# katG (Catalase-peroxidase) in Neurospora crassa

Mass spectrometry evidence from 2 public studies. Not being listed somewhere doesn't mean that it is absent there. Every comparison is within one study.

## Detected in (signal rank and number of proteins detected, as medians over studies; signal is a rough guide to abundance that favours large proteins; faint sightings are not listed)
* mycelium | rank 26 of 3600 (1 study)
* conidia | rank 45 of 3600 (1 study)
* cultured cells | rank 650 of 3600 (1 study)